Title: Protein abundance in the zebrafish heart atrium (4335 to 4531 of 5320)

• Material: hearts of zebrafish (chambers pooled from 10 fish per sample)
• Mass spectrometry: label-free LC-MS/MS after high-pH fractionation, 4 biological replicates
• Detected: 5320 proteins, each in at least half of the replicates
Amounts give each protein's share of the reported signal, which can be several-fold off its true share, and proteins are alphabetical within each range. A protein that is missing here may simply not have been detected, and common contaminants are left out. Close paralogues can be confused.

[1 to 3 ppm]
abhydrolase domain containing 10a (abhd10a); aarF domain containing kinase 2 (adck2); alanine-glyoxylate aminotransferase b (agxtb); alpha-kinase 2 (alpk2); actinoporin-like protein (apnl); ArfGAP with SH3 domain, ankyrin repeat and PH domain 1a (asap1a); beta-2-microglobulin, like (b2ml); beta 1,3-galactosyltransferase-like a (b3glcta); BCL2-associated athanogene 5 (bag5); biglycan b (bgnb); biogenesis of lysosome-related organelles complex-1, subunit 1 (bloc1s1); ADAMTS-like 4 (CABZ01052815.1); muscle-related coiled-coil protein b (cavin4b); carbonyl reductase 4 (cbr4); cell cycle and apoptosis regulator 2 (ccar2); coiled-coil domain containing 43 (ccdc43); CDA; Probable cytosolic iron-sulfur protein assembly protein ciao1 (ciao1); CCR4-NOT transcription complex, subunit 2 (cnot2); component of oligomeric golgi complex 3 (cog3); component of oligomeric golgi complex 6 (cog6).
collagen, type IV, alpha 2 (col4a2); coronin, actin binding protein, 1Cb (coro1cb); carboxypeptidase, vitellogenic-like (cpvl); cellular retinoic acid binding protein 1a (crabp1a); cellular retinoic acid binding protein 2, a (crabp2a); C-reactive protein 2 (crp2); cytochrome P450, family 27, subfamily A, polypeptide 7 (cyp27a7); DnaJ (Hsp40) homolog, subfamily A, member 4 (DNAJA4); DnaJ (Hsp40) homolog, subfamily C, member 28 (dnajc28); DnaJ (Hsp40) homolog, subfamily C, member 30 (dnajc30b); DnaJ (Hsp40) homolog, subfamily C, member 9 (dnajc9); 5-hydroxymethyl-dUMP N-hydrolase (dnph1); DR1-associated protein 1 (negative cofactor 2 alpha) (drap1); dystrobrevin binding protein 1a (dtnbp1a); endothelin converting enzyme 2 (ECE2); ephrin B2b (efnb2b); EH domain binding protein 1-like 1 (ehbp1l1a); dedicator of cytokinesis 1 (ENSDARG00000036012); ENSDARG00000067989; ENSDARG00000091550; ENSDARG00000095055.
coenzyme Q10 homolog A (S. cerevisiae) (ENSDARG00000095987); Transcription and mRNA export factor ENY2 (eny2); ERO1-like (S. cerevisiae) (ero1a); exosome component 3 (exosc3); coagulation factor IIIb (f3b); family with sequence similarity 120A (fam120a); family with sequence similarity 49, member Bb (fam49bb); FERM, RhoGEF (ARHGEF) and pleckstrin domain protein 1 (chondrocyte-derived) (farp1); fatty acid synthase (fasn); fibulin 5 (fbln5); F-box and WD-40 domain protein 11a (fbxw11a); fibrinogen-like 2 (fgl2a); FK506 binding protein 10b (fkbp10b); FK506 binding protein 5 (fkbp5); fucosidase, alpha-L- 2, plasma (fuca2); Fucose mutarotase (fuom); fucosyltransferase 8a (alpha (1,6) fucosyltransferase) (fut8a); growth arrest and DNA-damage-inducible, gamma interacting protein 1 (gadd45gip1); glycerophosphodiester phosphodiesterase domain containing 5b (gdpd5b); G protein-coupled receptor kinase interactor 2b (git2b); golgi glycoprotein 1b (glg1b).
GM2 ganglioside activator (gm2a); guanine nucleotide binding protein (G protein), alpha 11a (Gq class) (gna11a); golgi phosphoprotein 3 (golph3); GRAM domain containing 4 (gramd4b); glycogenin 1b (gyg1b); heterogeneous nuclear ribonucleoprotein A3 (hnrnpa3); swelling dependent chloride channel (icln); interferon induced with helicase C domain 1 (ifih1); integrin, alpha 6b (itga6b); influenza virus NS1A binding protein b (ivns1abpb); Janus kinase 1 (jak1); potassium channel tetramerisation domain containing 10 (kctd10); kinase D-interacting substrate of 220b (kidins220b); kinesin heavy chain member 2A (KIF2A); late endosomal/lysosomal adaptor, MAPK and MTOR activator 2 (lamtor2); lipase, hormone-sensitive b (lipe); lysyl oxidase-like 1 (loxl1); MAP7 domain containing 3 (map7d3); microtubule associated monooxygenase, calponin and LIM domain containing 2a (mical2a); MOB kinase activator 2b (mob2b); myeloid-specific peroxidase (mpx).
mitochondrial ribosomal protein L22 (mrpl22); Uncharacterized protein (MRPL49); mitochondrial ribosomal protein 63 (mrpl57); metastasis associated 1 (mta1); 5,10-methenyltetrahydrofolate synthetase (5-formyltetrahydrofolate cyclo-ligase) (MTHFS); Uncharacterized protein (MYO18B); N-alpha-acetyltransferase 40 (naa40); nudE nuclear distribution gene E homolog like 1 (A. nidulans) B (ndel1b); nicotinamide nucleotide adenylyltransferase 3 (NMNAT3); NIN1/RPN12 binding protein 1 homolog (S. cerevisiae) (nob1); nuclear respiratory factor 1 (nrf1); nucleoside-triphosphatase, cancer-related (ntpcr); OTU domain containing 7B (otud7b); 3-oxoacid CoA transferase 1a (oxct1a); UPF0696 protein C11orf68 homolog (P5436); PDX1 C-terminal inhibiting factor 1 (PCIF1); PDZ and LIM domain 2 (mystique) (pdlim2); 3-phosphoinositide dependent protein kinase-1b (pdpk1b); pyridoxal (pyridoxine, vitamin B6) kinase a (pdxka); pseudopodium-enriched atypical kinase 1 (peak1); peroxisomal biogenesis factor 14 (pex14).
Phosphatidylinositol 4-kinase type 2-alpha (pi4k2a); phosphatidylinositol 4-kinase, catalytic, alpha a (pi4kaa); Pleckstrin homology domain-containing family F member 2 (plekhf2); pleiotropic regulator 1 (plrg1); plexin domain containing 2 (zplxdc2), mRNA (plxdc2); patatin-like phospholipase domain containing 4 (pnpla4); polymerase (DNA directed), epsilon 3 (p17 subunit) (pole3); polymerase (RNA) II (DNA directed) polypeptide D (polr2d); DNA-directed RNA polymerase II subunit RPB7 (polr2g); paraoxonase 2 (pon2); phosphopantothenoylcysteine decarboxylase (ppcdc); protein phosphatase 2, regulatory subunit B, beta (ppp2r3b); protein phosphatase 4, regulatory subunit 2b (ppp4r2b); PRP6 pre-mRNA processing factor 6 homolog (S. cerevisiae) (prpf6); protein tyrosine kinase 2a (ptk2ab); glutamine-rich 1 (qrich1); Ras-related protein Rab-13 (rab13); RAB24, member RAS oncogene family (rab24); Rab-like protein 3 (rabl3); RNA binding motif protein 17 (rbm17); regulator of G-protein signaling 19 (rgs19).
RAP1 interacting factor homolog (yeast) (rif1); ring finger protein 20, E3 ubiquitin protein ligase (rnf20); replication protein A3 (rpa3); ribosomal protein L37 (rpl37); ribosomal protein S6 kinase, polypeptide 3b (rps6ka3b); ribosomal protein S8b (rps8b); septin 9b (sept9b); serpin peptidase inhibitor, clade B (ovalbumin), member 1 (serpinb1); SH3-domain GRB2-like endophilin B2b (sh3glb2b); SHC (Src homology 2 domain containing) transforming protein 1 (shc1); si:ch211-114l13.9; si:ch211-181d7.3; si:ch211-250g4.3; chromosome 22 open reading frame 39 (si:ch211-51h9.6); si:dkey-208m12.2 (si:dkey-208m12.2); si:dkey-5n18.1 (si:dkey-5n18.1); SWI/SNF related, matrix associated, actin dependent regulator of chromatin, subfamily a, member 5 (smarca5); synuclein, beta (sncb); A-kinase anchor protein SPHKAP (sphkap); steroid receptor RNA activator 1 (sra1); signal recognition particle receptor (docking protein) (srpr).
single stranded DNA binding protein 4 (ssbp4); RNA polymerase II subunit A C-terminal domain phosphatase SSU72 (ssu72); signal transducer and activator of transcription 1b (stat1b); serine/threonine kinase 38 like (stk38l); STIP1 homology and U-Box containing protein 1 (stub1); synaptic vesicle glycoprotein 2A (sv2a); synapse associated protein 1 (syap1); tubulin folding cofactor C (tbcc); tbx20; transcription elongation factor A (SII), 1 (tcea1); transcription elongation factor B (SIII), polypeptide 3 (TCEB3C); transglutaminase 8 (tgm8); cytotoxic granule-associated RNA binding protein 1 (tia1); tubulointerstitial nephritis antigen-like 1 (tinagl1); tight junction protein 2a (zona occludens 2) (tjp2a); transmembrane emp24 protein transport domain containing 8 (tmed8); transmembrane protein 128 (tmem107); transmembrane protein 70 (tmem70); tumor necrosis factor, alpha-induced protein 2a (tnfaip2a); transportin 3 (tnpo3); Trafficking protein particle complex subunit 11 (trappc11).
tRNA methyltransferase 11-2 homolog (S. cerevisiae) (trmt112); tetratricopeptide repeat domain 37 (ttc37); tubulin, beta 5 (tubb5); tRNA-yW synthesizing protein 1 homolog (S. cerevisiae) (tyw1); ubiquitin-conjugating enzyme E2C (ube2c); ubiquitin protein ligase E3 component n-recognin 5 (ubr5); vacuolar protein sorting 33B (vps33b); si:dkey-23p11.2 (WASHC4); Wiskott-Aldrich syndrome-like b (waslb); WD repeat domain 91 (wdr91); WD repeat, sterile alpha motif and U-box domain containing 1 (wdsub1); si:dkey-9i23.11 (wu:fc21g02); zgc:112496; zgc:136930; Uncharacterized protein (zgc:152808); zgc:153284; tubulin, beta 4B class IVb (zgc:153426); nuclear apoptosis inducing factor 1 (zgc:153990); zgc:162184; zgc:193505; zgc:198241.
ferritin, light polypeptide (zgc:56095); chromosome 11 open reading frame 58 (zgc:56106); chromosome 10 open reading frame 76 (zgc:63733); RAB7A, member RAS oncogene family (zgc:91909); spermidine/spermine N1-acetyltransferase family member 2b (zgc:92773); zinc finger protein 207, a (znf207a); Uncharacterized protein (znf318); zona pellucida glycoprotein 2, tandem duplicate 5 (zp2.5).